Iron-sulfur cluster assembly factor IBA57, mitochondrial (Iba57) in Mus musculus

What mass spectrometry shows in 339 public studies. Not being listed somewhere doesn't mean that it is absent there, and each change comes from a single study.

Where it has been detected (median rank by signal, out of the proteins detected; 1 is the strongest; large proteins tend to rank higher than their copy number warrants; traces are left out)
liver-recruited macrophages; #760 of 4600 (1 study)
left ventricle; #810 of 4700 (6 studies, 580 to 1200)
right ventricle; #830 of 4800 (4 studies, 600 to 1100)
dentate gyrus; #990 of 4700 (1 study)
left atrium; #1100 of 5300 (2 studies, 700 to 1500)
heart infarct border zone; #840 of 2900 (1 study)
right atrium; #1200 of 5500 (2 studies, 770 to 1600)
skeletal muscle fibers; #740 of 1800 (1 study)
heart; #1200 of 3700 (32 studies, middle half 800 to 1400)
sperm; #1200 of 3800 (2 studies, 1200 to 1300)
brown adipose tissue; #1400 of 4600 (9 studies, middle half 1100 to 1600)
naive CD4+ T cells; #1300 of 4200 (2 studies, 1100 to 1500)
cardiomyocytes; #1400 of 3900 (2 studies, 1100 to 1600)
intestinal epithelial cells; #1900 of 7300 (1 study)
heart left ventricle; #1200 of 2900 (7 studies, 670 to 2000)
splenic red pulp macrophages; #1800 of 6400 (1 study)
hepatocytes; #1900 of 6600 (3 studies, 1000 to 3100)
midbrain; #1700 of 5100 (1 study)
Purkinje cells; #1300 of 2600 (1 study)
soleus muscle; #1900 of 4800 (5 studies, 1500 to 2000)
quadriceps muscle; #1900 of 4700 (2 studies, 1600 to 2200)
proximal colon; #2200 of 5900 (1 study)
kidney; #2000 of 5200 (24 studies, middle half 1700 to 2600)
nucleus accumbens; #1700 of 3600 (2 studies, 1300 to 2100)
distal colon; #2300 of 6000 (1 study)
primary neurons; #2900 of 9200 (1 study)
cortex; #2300 of 5400 (2 studies, 1800 to 2800)
adipose tissue; #2500 of 6500 (1 study)
skeletal muscle; #2000 of 3800 (8 studies, middle half 1700 to 2100)
astrocytes; #2500 of 6200 (1 study)
immortalized macrophages; #2300 of 4900 (1 study)
striatum; #2500 of 5700 (7 studies, 1700 to 4100)
peritoneal macrophages; #2700 of 6800 (1 study)
liver; #2400 of 5300 (65 studies, middle half 2000 to 3000)
pancreatic islets; #2900 of 7200 (4 studies, 2300 to 4300)
visceral adipose tissue; #2800 of 6300 (2 studies, 2200 to 3300)
intestinal crypts; #2200 of 4100 (1 study)
T cells; #2500 of 5100 (2 studies, 2200 to 2700)
frontal cortex; #2600 of 5400 (2 studies, 2500 to 2800)
kidney tubules; #2800 of 6100 (2 studies, 2400 to 3200)
activated CD4+ T cells; #2400 of 4400 (1 study)
subcutaneous adipose tissue; #2800 of 6200 (2 studies, 2500 to 3200)
cortical cultures (Mus musculus with Human alphaherpesvirus 1); #2300 of 4100 (1 study)
gastrocnemius muscle; #2500 of 4700 (2 studies, 2200 to 2800)
hypothalamus; #3000 of 6700 (4 studies, 2500 to 4500)
olfactory bulb; #2700 of 5200 (2 studies, 2300 to 3100)
mini-oocytes; #2900 of 6000 (1 study)
tibialis anterior muscle; #2000 of 3000 (1 study)
spinal cord stem cell cultures; #2600 of 4900 (1 study)
gastric epithelial cells; #2500 of 4400 (1 study)
cultured microglia; #3200 of 7000 (1 study)
colon epithelial cells; #2900 of 5800 (4 studies, 1900 to 4400)
dorsal root ganglion; #3600 of 8800 (2 studies, 2200 to 4900)
neural progenitor cells; #3000 of 6300 (1 study)
retina; #3100 of 6700 (4 studies, 2300 to 5200)
hippocampus; #2800 of 5300 (24 studies, middle half 1900 to 3200)
cortical cultures; #2500 of 4200 (1 study)
intestine; #3100 of 6200 (2 studies, 2200 to 3900)
cerebral cortex; #3200 of 6800 (7 studies, 1800 to 4900)
C2C12 myotubes; #2800 of 5300 (2 studies, 1800 to 3900)
NIH-3T3 cells; #2900 of 5700 (1 study)
hepatoma cells; #3700 of 8600 (1 study)
muscle; #2400 of 3500 (2 studies, 2300 to 2400)
spleen; #3600 of 8100 (7 studies, 2400 to 4800)
ileum; #3200 of 6100 (1 study)
spermatogonia; #3100 of 5900 (2 studies, 2900 to 3400)
spinal cord macrophages; #3800 of 8400 (1 study)
brain; #3200 of 6000 (23 studies, middle half 2800 to 3600)
diaphragm; #3400 of 6100 (1 study)
preCFU-E bone marrow progenitors; #2900 of 4400 (1 study)
ovary; #3600 of 6900 (2 studies, 2900 to 4300)
gonadal white adipocytes; #3800 of 7600 (1 study)
cultured hippocampal neurons; #2900 of 4400 (1 study)
lung tumor; #3300 of 5500 (1 study)
BV-2 cells; #4000 of 8100 (1 study)
naive CD8+ T cells; #2900 of 4300 (1 study)
preMegE bone marrow progenitors; #2900 of 4200 (1 study)
hippocampal neurons; #3800 of 7300 (2 studies, 3700 to 4000)
prefrontal cortex; #3600 of 6300 (2 studies, 3500 to 3800)
spermatocytes; #3800 of 7000 (1 study)
stomach; #4000 of 7700 (3 studies, 2600 to 4600)
spleen B cells; #3500 of 5900 (2 studies, 3100 to 3900)
Paneth cells (Mus musculus with Salmonella enterica); #3100 of 4600 (1 study)
immortalized bone marrow-derived macrophages; #3700 of 6300 (1 study)
cardiac outflow tract; #3700 of 6200 (1 study)
microglia; #4000 of 7200 (4 studies, 3400 to 4200)
marginal zone B cells; #3300 of 4900 (1 study)
splenic marginal zone B cells; #3300 of 4900 (1 study)
B cells; #3900 of 6800 (2 studies, 3600 to 4200)
thymus; #4200 of 7900 (2 studies, 4100 to 4400)
colon epithelium (Mus musculus with Citrobacter rodentium); #3800 of 6300 (1 study)
CD4+ T cells; #4100 of 7100 (6 studies, 3100 to 5100)
bone marrow; #4200 of 7600 (2 studies, 3800 to 4700)
CD8+ T cells; #4100 of 7100 (6 studies, 3300 to 5300)
round spermatids; #4100 of 7000 (1 study)
IMG microglial cells; #4300 of 7700 (2 studies, 3900 to 4700)
bone marrow-derived macrophages; #3900 of 6200 (3 studies, 2200 to 4300)
γδT17 cells; #3900 of 6100 (1 study)
thalamus; #4700 of 8800 (1 study)
pancreatic cancer cells; #4300 of 7100 (1 study)
glomerulus; #4100 of 6300 (3 studies, 3200 to 4400)
small intestine; #4200 of 6900 (1 study)
pancreas; #4400 of 7400 (2 studies, 4100 to 4700)
gonadal adipose tissue; #4100 of 6400 (1 study)
large intestine; #4400 of 7300 (1 study)
cortical neurons; #4400 of 7300 (2 studies, 3200 to 5600)
blood progenitor cells; #4800 of 8300 (1 study)
neuroblastoma tumor; #4800 of 8200 (2 studies, 3000 to 6600)
lung; #4200 of 6300 (5 studies, 1800 to 4700)
testis; #4700 of 7800 (4 studies, 3200 to 5500)
embryonic fibroblasts; #5000 of 8900 (2 studies)
activated B cells; #4700 of 7800 (2 studies, 4300 to 5100)
forebrain; #4700 of 7600 (1 study)
cerebellum; #4400 of 6700 (4 studies, 4100 to 4600)
Hepa 1-6 cells; #4700 of 7800 (1 study)
cytotoxic T cells; #4400 of 6700 (2 studies)
colon; #5200 of 8800 (3 studies, 5100 to 5200)
brain endothelial cells; #4700 of 7200 (1 study)
thoracic aorta; #4900 of 7900 (1 study)
posterior presomitic mesoderm; #5300 of 7800 (1 study)
anterior presomitic mesoderm; #5400 of 7800 (1 study)
glomeruli; #6100 of 9700 (1 study)
somites; #5400 of 7800 (1 study)
kidney glomerulus; #5800 of 8800 (1 study)

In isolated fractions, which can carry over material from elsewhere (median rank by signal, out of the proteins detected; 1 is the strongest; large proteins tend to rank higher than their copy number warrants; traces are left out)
heart, mitochondria; #290 of 1500 (4 studies, 230 to 410)
hippocampus, synaptosomes; #820 of 8100 (1 study)
cerebral cortex, synaptosomes; #990 of 8100 (1 study)
brown adipose tissue, mitochondria; #730 of 2900 (2 studies, 430 to 1000)
heart left ventricle, soluble fraction; #1200 of 5500 (1 study)
heart, membranes; #1300 of 4900 (1 study)
liver, cytoplasm; #2000 of 6600 (1 study)
hippocampus, cytosol; #2300 of 7800 (1 study)

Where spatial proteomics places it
mitochondrion; liver

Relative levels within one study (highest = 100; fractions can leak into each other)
heart mitochondria 100, brown adipose tissue mitochondria 44, kidney mitochondria 43, liver mitochondria 37
left ventricle 100, right ventricle 87, left atrium 24, right atrium 22
kidney 100, lung 41, spleen 14
heart 100, brain 23, liver 21, spleen 18, down to lung 7
dorsal spinal cord 100, dorsal root ganglion 47
fractions of 4T1 cells: motile vesicles 100, blebbisomes 36, 2800 g pellet 19, large extracellular vesicles 7

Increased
4 weeks vs 1 week of age — brain of C57BL/6J mice — 2-fold (n=9)
Ant2 knockout vs wild type — CD8 T cells from spleen of mice — quantified only in Ant2 knockout (n=5)
day 3 vs day 0 of reprogramming, wild-type — mouse embryonic fibroblasts and early iPSC colonies during reprogramming with Yamanaka factors — 2.3-fold (n=3)
day 3 vs day 0 of reprogramming, CYLD-deficient — mouse embryonic fibroblasts and early iPSC colonies during reprogramming with Yamanaka factors — 1.7-fold (n=3)
Elp3 knockout vs control, both with 50 nM rapamycin — mouse EPP2 pancreatic cancer cells with doxycycline-induced Cas9 — 1.6-fold (n=5)
COX10 knockout vs wild type — gastrocnemius muscle of adult male mice — 2.5-fold (n=3)
48 h vs 0 h — mouse embryonic stem cell-derived gastruloids — 1.5-fold (n=3)
Ssbp1 knockout vs control — ultrapure mitochondria isolated from hearts of 17-week-old mice — 1.3-fold (n=5)
Tfam knockout vs control — Percoll-purified mitochondria from hearts of mice — 1.6-fold (n=2)
4 weeks vs 1 week of age — kidney of C57BL/6J mice — 2.4-fold (n=10)
Slc33a1 knockout with empty vector vs Slc33a1 cDNA add-back — Slc33a1 knockout KPK mouse lung cancer cells — 1.6-fold (n=3)
DEN-induced tumor vs saline-treated liver — mitochondria isolated from liver of adult C3H/HeJ mice — 1.8-fold (n=8)
IMT vs vehicle, both on a high-fat diet — liver tissue of adult male C57BL/6N mice on a high-fat diet — 1.8-fold (n=3)
lanifibranor (30 mg/kg, 21 days) vs vehicle — liver of female Lal-/- (lysosomal acid lipase-deficient) mice — 1.6-fold (n=4)
liver-specific Lonp1 knockout vs wild type — liver of mice — 2-fold (n=3)
4F mini-oocytes (day 21) vs in vivo fully grown oocytes — oocyte-like cells (mini-oocytes) induced in culture from mouse embryonic stem cells vs fully grown oocytes collected from ovaries of mice — 2.4-fold (n=3)
8F mini-oocytes (day 21) vs in vivo fully grown oocytes — oocyte-like cells (mini-oocytes) induced in culture from mouse embryonic stem cells vs fully grown oocytes collected from ovaries of mice — 2-fold (n=3)
zygotene vs leptotene spermatocytes — sorted male germ cells from mouse testis — 1.6-fold (n=3)
cold (5 °C) vs thermoneutral (30 °C), 3 weeks — subcutaneous white adipose tissue of male C57BL/6J mice — 2.2-fold (n=5)

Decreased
activated vs naive — primary B cells from mouse lymph nodes — 2.7-fold (n=3)
anti-CD40 (40 h) vs naive — B cells purified from lymph nodes of adult C57BL/6 mice — 2.1-fold (n=3)
anti-CD40 + IL-4 (40 h) vs naive — B cells purified from lymph nodes of adult C57BL/6 mice — 2.2-fold (n=3)
anti-IgM (40 h) vs naive — B cells purified from lymph nodes of adult C57BL/6 mice — 2.9-fold (n=3)
anti-IgM + anti-CD40 (40 h) vs naive — B cells purified from lymph nodes of adult C57BL/6 mice — 2.6-fold (n=3); this study has 2 more such comparisons
Compound 27 Elovl1 inhibitor (7 days) vs vehicle — membrane fraction of bone marrow cells from INR leukemic mice co-cultured with bone marrow endothelial cells — 1.6-fold (n=3)
sorafenib vs DMSO — C2C12 mouse myotubes — 1.8-fold (n=3)
CD3/CD28 stimulation for 48 h vs not stimulated, Foxk1 knockout — CD8+ T cells from wild-type mice — 2.4-fold (n=4)
wild-type C. rodentium-attached cells (6 dpi) vs uninfected — EpCAM+ colonic epithelial cells sorted from distal colon of C57BL/6 mice — 1.6-fold (n=3)
CRM12 C. rodentium-attached cells (6 dpi) vs uninfected — EpCAM+ colonic epithelial cells sorted from distal colon of C57BL/6 mice — 1.4-fold (n=3)
Usp30 knockout vs wild type, both restimulated with anti-CD3 for 4.5 h — in vitro activated cytotoxic T lymphocytes from mouse, maintained in IL-2 — 1.9-fold (n=4)
medium from Atg7 knockout adipocytes vs medium from wild type adipocytes, both on high-fat diet — medium conditioned for 24 h by gonadal white adipose tissue adipocytes from high-fat-diet-fed mice — 1.8-fold (n=4)
heterozygous Chchd10 mutant knock-in vs wild type — heart tissue of mice — 1.8-fold (n=4)
Rbm20 P635L knock-in vs wild type — NP-40 soluble fraction of left ventricles of 14-17 week old mice — 1.4-fold (n=6)
Rbm20 R636Q knock-in vs wild type — NP-40 soluble fraction of left ventricles of 14-17 week old mice — 1.4-fold (n=6)
high-fat diet-induced obesity vs chow-fed control — inguinal white adipose tissue of adult male C57BL/6J mice — quantified only in chow control (n=5)
wild-type Citrobacter rodentium infection vs uninfected — intestinal epithelial cells isolated from the colon of mice — 1.3-fold (n=2)
unilateral ureteral obstruction vs sham operation — kidney of adult mice — 3.5-fold (n=5)
32 °C vs 37 °C, both in 350 mOsm/l medium — quiescent primary lung fibroblasts from mice, grown to confluence in culture — 1.3-fold (n=2)
treated vs untreated — proximal colon of mice — 1.6-fold (n=8)
Pkp2 conditional knockout vs control — right ventricle of mice — 1.9-fold (n=5)

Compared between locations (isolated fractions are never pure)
MoVes vs large EVs — extracellular vesicles from mouse 4T1 breast cancer cells — 12-fold higher (n=3)
dorsal spinal cord vs dorsal root ganglia — Mus musculus — 2.1-fold higher (n=6)
heart vs brown adipose tissue — Mus musculus mitochondria — 2.4-fold higher (n=5)
kidney vs brain — Mus musculus — 1.7-fold higher (n=2)
kidney vs brain — Mus musculus — 1.5-fold higher (n=2)
kidney vs liver, ZT7 — Mus musculus nuclear extract — 2.4-fold higher (n=3)
kidney vs liver, ZT10 — Mus musculus nuclear extract — 1.8-fold higher (n=3)
left atrium vs left ventricle — heart tissue of mice — 3.8-fold lower (n=3)
liver vs heart — Mus musculus mitochondria — 2.8-fold lower (n=5)
lung vs kidney — Mus musculus — 2.3-fold lower (n=3)
lung vs liver, ZT10 — Mus musculus nuclear extract — 3.4-fold lower (n=3)
right atrium vs right ventricle — heart tissue of mice — 4-fold lower (n=3)